**Versican b (vcanb) in Danio rerio [F1QFM9]**

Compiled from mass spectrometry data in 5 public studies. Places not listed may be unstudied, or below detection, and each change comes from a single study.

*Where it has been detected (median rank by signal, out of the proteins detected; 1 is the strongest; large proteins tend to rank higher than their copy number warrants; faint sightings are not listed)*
- larval trunk	#560 of 5700 (1 study)
- larva	#670 of 3700 (2 studies, 520 to 810)
- heart	#700 of 1200 (1 study)
- ventricle	#3400 of 5000 (1 study)